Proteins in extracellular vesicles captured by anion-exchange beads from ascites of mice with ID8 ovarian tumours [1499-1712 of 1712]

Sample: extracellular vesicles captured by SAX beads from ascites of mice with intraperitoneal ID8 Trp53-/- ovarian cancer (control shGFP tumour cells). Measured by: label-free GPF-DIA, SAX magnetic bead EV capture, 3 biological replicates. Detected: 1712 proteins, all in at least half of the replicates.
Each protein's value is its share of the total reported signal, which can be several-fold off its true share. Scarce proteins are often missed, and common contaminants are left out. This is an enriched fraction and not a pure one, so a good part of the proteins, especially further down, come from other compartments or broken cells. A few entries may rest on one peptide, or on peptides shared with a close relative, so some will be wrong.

1499. Lox [7.2 ppm, found in 2 of 3]
1500. Sh3pxd2b [7.2 ppm, found in 2 of 3]
1501. Ubl4a [7.1 ppm]
1502. Src [7.1 ppm, found in 2 of 3]
1503. Sdsl [7.1 ppm, found in 2 of 3]
1504. Ca2 [7.1 ppm, found in 2 of 3]
1505. Vps16 [7 ppm, found in 2 of 3]
1506. Trir [7 ppm, found in 2 of 3]
1507. Ankrd28 [7 ppm, found in 2 of 3]
1508. Plaa [7 ppm, found in 2 of 3]
1509. Prpf8 [7 ppm]
1510. Vps4b [6.9 ppm, found in 2 of 3]
1511. Rhd [6.9 ppm]
1512. Elp2 [6.9 ppm, found in 2 of 3]
1513. Rai14 [6.9 ppm, found in 2 of 3]
1514. Dnaja1 [6.9 ppm]
1515. Dbr1 [6.9 ppm, found in 2 of 3]
1516. Vps13c [6.8 ppm]
1517. Crbn [6.8 ppm, found in 2 of 3]
1518. Ube2z [6.8 ppm, found in 2 of 3]
1519. Ugdh [6.7 ppm, found in 2 of 3]
1520. Ubxn1 [6.6 ppm, found in 2 of 3]
1521. Htatsf1 [6.6 ppm, found in 2 of 3]
1522. Csnk2b [6.6 ppm, found in 2 of 3]
1523. Klhdc4 [6.6 ppm, found in 2 of 3]
1524. Ppfibp1 [6.6 ppm, found in 2 of 3]
1525. Prxl2a [6.5 ppm, found in 2 of 3]
1526. Gm12250 [6.4 ppm]
1527. Q3UST5, UPF0764 protein C16orf89 homolog [6.4 ppm, found in 2 of 3]
1528. Kdm1a [6.4 ppm, found in 2 of 3]
1529. Crlf3 [6.4 ppm]
1530. Qars1 [6.4 ppm, found in 2 of 3]
1531. Zc3hav1 [6.4 ppm, found in 2 of 3]
1532. Macf1 [6.3 ppm, found in 2 of 3]
1533. Gsk3a [6.3 ppm]
1534. Shmt1 [6.3 ppm, found in 2 of 3]
1535. Xdh [6.2 ppm, found in 2 of 3]
1536. Ranbp2 [6.2 ppm, found in 2 of 3]
1537. Cdr2l [6.2 ppm, found in 2 of 3]
1538. Trim9 [6.1 ppm, found in 2 of 3]
1539. Snx27 [6 ppm, found in 2 of 3]
1540. Ddx5 [6 ppm]
1541. Tsku [6 ppm, found in 2 of 3]
1542. Dpysl5 [6 ppm, found in 2 of 3]
1543. Pgm1 [5.9 ppm, found in 2 of 3]
1544. Vbp1 [5.9 ppm, found in 2 of 3]
1545. Armc8 [5.9 ppm, found in 2 of 3]
1546. Itga6 [5.9 ppm, found in 2 of 3]
1547. Dpp4 [5.9 ppm, found in 2 of 3]
1548. Afdn [5.9 ppm]
1549. Chaf1b [5.9 ppm, found in 2 of 3]
1550. Rnf123 [5.9 ppm, found in 2 of 3]
1551. Akap12 [5.8 ppm]
1552. Mri1 [5.8 ppm, found in 2 of 3]
1553. Mif [5.8 ppm]
1554. Oplah [5.8 ppm, found in 2 of 3]
1555. Gak [5.8 ppm]
1556. Numa1 [5.8 ppm, found in 2 of 3]
1557. Pitpnm1 [5.7 ppm, found in 2 of 3]
1558. Cog5 [5.7 ppm, found in 2 of 3]
1559. Vps13a [5.7 ppm, found in 2 of 3]
1560. Serpini1 [5.7 ppm, found in 2 of 3]
1561. Mapk3 [5.6 ppm]
1562. Mapk1 [5.6 ppm, found in 2 of 3]
1563. Lama1 [5.5 ppm, found in 2 of 3]
1564. Atg5 [5.5 ppm, found in 2 of 3]
1565. St8sia2 [5.5 ppm]
1566. Psmg3 [5.4 ppm, found in 2 of 3]
1567. Gk [5.4 ppm, found in 2 of 3]
1568. Klc4 [5.4 ppm, found in 2 of 3]
1569. Puf60 [5.4 ppm, found in 2 of 3]
1570. Cpne3 [5.4 ppm]
1571. RO60 [5.4 ppm, found in 2 of 3]
1572. Hdlbp [5.4 ppm]
1573. Myef2 [5.3 ppm, found in 2 of 3]
1574. Sec23b [5.3 ppm, found in 2 of 3]
1575. Sugt1 [5.3 ppm, found in 2 of 3]
1576. Sorl1 [5.2 ppm, found in 2 of 3]
1577. Aftph [5.2 ppm, found in 2 of 3]
1578. Srm [5.2 ppm, found in 2 of 3]
1579. Gbp7 [5.2 ppm, found in 2 of 3]
1580. Ncbp1 [5.2 ppm, found in 2 of 3]
1581. Smc3 [5.1 ppm, found in 2 of 3]
1582. Bpgm [5.1 ppm, found in 2 of 3]
1583. Nae1 [5.1 ppm, found in 2 of 3]
1584. Cast [5.1 ppm]
1585. Syk [5 ppm, found in 2 of 3]
1586. Prkaa1 [5 ppm, found in 2 of 3]
1587. Farsa [5 ppm, found in 2 of 3]
1588. Q9CWU4, UPF0690 protein C1orf52 homolog [5 ppm, found in 2 of 3]
1589. Dennd4c [4.9 ppm, found in 2 of 3]
1590. Snx6 [4.9 ppm, found in 2 of 3]
1591. Ube3a [4.9 ppm, found in 2 of 3]
1592. Pdxdc1 [4.8 ppm]
1593. Taok3 [4.8 ppm, found in 2 of 3]
1594. F11 [4.8 ppm]
1595. Ctps2 [4.8 ppm, found in 2 of 3]
1596. Gmpr2 [4.8 ppm, found in 2 of 3]
1597. Pdlim5 [4.7 ppm, found in 2 of 3]
1598. Dnaaf1 [4.7 ppm]
1599. Lypla1 [4.6 ppm]
1600. Igfbp4 [4.6 ppm, found in 2 of 3]
1601. Ifih1 [4.5 ppm]
1602. Ric8a [4.5 ppm, found in 2 of 3]
1603. Os9 [4.5 ppm, found in 2 of 3]
1604. Cope [4.4 ppm, found in 2 of 3]
1605. Nipbl [4.4 ppm, found in 2 of 3]
1606. Fbxo4 [4.4 ppm, found in 2 of 3]
1607. Pcdhb14/Pcdhb6 [4.4 ppm, found in 2 of 3]
1608. Rwdd1 [4.4 ppm, found in 2 of 3]
1609. Prpf19 [4.3 ppm, found in 2 of 3]
1610. Cgn [4.3 ppm, found in 2 of 3]
1611. Dync1li2 [4.2 ppm, found in 2 of 3]
1612. Arl1 [4.2 ppm, found in 2 of 3]
1613. Sltm [4.2 ppm, found in 2 of 3]
1614. Eif2b2 [4.1 ppm, found in 2 of 3]
1615. Dmkn [4.1 ppm, found in 2 of 3]
1616. Anapc1 [4.1 ppm, found in 2 of 3]
1617. Stk38 [4.1 ppm]
1618. Luc7l3 [4.1 ppm, found in 2 of 3]
1619. Kif1b [4.1 ppm, found in 2 of 3]
1620. Hpcal1 [4 ppm, found in 2 of 3]
1621. Rtcb [3.9 ppm]
1622. Inpp5j [3.9 ppm, found in 2 of 3]
1623. Wdr81 [3.8 ppm, found in 2 of 3]
1624. Sarnp [3.8 ppm, found in 2 of 3]
1625. Fcgr2 [3.8 ppm, found in 2 of 3]
1626. Inpp5d [3.7 ppm, found in 2 of 3]
1627. Upk3b [3.7 ppm, found in 2 of 3]
1628. Atrx [3.6 ppm, found in 2 of 3]
1629. Man2a1 [3.6 ppm, found in 2 of 3]
1630. Snx1 [3.5 ppm, found in 2 of 3]
1631. Pwp1 [3.5 ppm, found in 2 of 3]
1632. Prune1 [3.5 ppm, found in 2 of 3]
1633. Syap1 [3.5 ppm, found in 2 of 3]
1634. Pes1 [3.4 ppm, found in 2 of 3]
1635. Hprt1 [3.4 ppm, found in 2 of 3]
1636. Nudcd1 [3.4 ppm, found in 2 of 3]
1637. Reep5 [3.4 ppm]
1638. Add2 [3.4 ppm, found in 2 of 3]
1639. Mcmbp [3.3 ppm, found in 2 of 3]
1640. Fabp5 [3.3 ppm, found in 2 of 3]
1641. Adss1 [3.2 ppm, found in 2 of 3]
1642. Snx5 [3.1 ppm]
1643. Myg1 [3.1 ppm, found in 2 of 3]
1644. Rnmt [3.1 ppm, found in 2 of 3]
1645. Gpihbp1 [3 ppm]
1646. Krt18 [3 ppm, found in 2 of 3]
1647. Lrch1 [3 ppm, found in 2 of 3]
1648. Arfgap1 [2.9 ppm, found in 2 of 3]
1649. Smchd1 [2.9 ppm, found in 2 of 3]
1650. Pelo [2.8 ppm]
1651. Tpp2 [2.8 ppm, found in 2 of 3]
1652. Tigar [2.8 ppm, found in 2 of 3]
1653. Sort1 [2.8 ppm, found in 2 of 3]
1654. Kif13a [2.7 ppm]
1655. Heatr5b [2.6 ppm, found in 2 of 3]
1656. Rcn1 [2.6 ppm, found in 2 of 3]
1657. Mat2b [2.6 ppm, found in 2 of 3]
1658. Rragd [2.6 ppm, found in 2 of 3]
1659. Igsf3 [2.6 ppm]
1660. Gstt1 [2.5 ppm, found in 2 of 3]
1661. Mtpn [2.5 ppm, found in 2 of 3]
1662. Btnl10 [2.4 ppm, found in 2 of 3]
1663. Ctu2 [2.4 ppm, found in 2 of 3]
1664. Sez6l2 [2.4 ppm]
1665. Btf3 [2.4 ppm, found in 2 of 3]
1666. Pdxk [2.4 ppm, found in 2 of 3]
1667. Tpd52l2 [2.3 ppm, found in 2 of 3]
1668. Cwc22 [2.3 ppm, found in 2 of 3]
1669. Eif4e [2.3 ppm, found in 2 of 3]
1670. Mical3 [2.2 ppm, found in 2 of 3]
1671. Exosc4 [2.2 ppm, found in 2 of 3]
1672. Prcp [2.2 ppm, found in 2 of 3]
1673. Pnn [2.2 ppm, found in 2 of 3]
1674. Wdr26 [2.2 ppm, found in 2 of 3]
1675. Ubtd1 [2.1 ppm, found in 2 of 3]
1676. Zc3h18 [2.1 ppm, found in 2 of 3]
1677. Vdac1 [2.1 ppm, found in 2 of 3]
1678. Rrbp1 [2.1 ppm, found in 2 of 3]
1679. Cmas [2.1 ppm, found in 2 of 3]
1680. Trem2 [2.1 ppm, found in 2 of 3]
1681. Tpp1 [2.1 ppm, found in 2 of 3]
1682. Fam20c [2 ppm, found in 2 of 3]
1683. Mfap1a/Mfap1b [1.9 ppm, found in 2 of 3]
1684. Ncf1 [1.9 ppm, found in 2 of 3]
1685. Rpap3 [1.9 ppm, found in 2 of 3]
1686. Dock2 [1.9 ppm, found in 2 of 3]
1687. Uba3 [1.8 ppm, found in 2 of 3]
1688. Rad50 [1.8 ppm, found in 2 of 3]
1689. Eif4g3 [1.8 ppm, found in 2 of 3]
1690. Ctc1 [1.8 ppm, found in 2 of 3]
1691. Cyp26c1 [1.8 ppm, found in 2 of 3]
1692. Hdac6 [1.7 ppm, found in 2 of 3]
1693. Crip2 [1.7 ppm, found in 2 of 3]
1694. Fermt2 [1.6 ppm, found in 2 of 3]
1695. Ubr1 [1.6 ppm, found in 2 of 3]
1696. Hspa12a [1.6 ppm, found in 2 of 3]
1697. Eif2ak4 [1.5 ppm, found in 2 of 3]
1698. Las1l [1.5 ppm, found in 2 of 3]
1699. Dmp1 [1.5 ppm, found in 2 of 3]
1700. Scrib [1.3 ppm, found in 2 of 3]
1701. Parn [1.1 ppm, found in 2 of 3]
1702. Nelfb [1.1 ppm, found in 2 of 3]
1703. Gfm1 [1 ppm, found in 2 of 3]
1704. Sdf4 [0.97 ppm, found in 2 of 3]
1705. Notch3 [0.92 ppm, found in 2 of 3]
1706. Fmr1 [0.88 ppm, found in 2 of 3]
1707. Adgra3 [0.83 ppm, found in 2 of 3]
1708. Rnf20 [0.74 ppm, found in 2 of 3]
1709. Tcerg1 [0.72 ppm, found in 2 of 3]
1710. Rcn2 [0.61 ppm, found in 2 of 3]
1711. Rbm15 [0.55 ppm, found in 2 of 3]
1712. Notum [0.43 ppm, found in 2 of 3]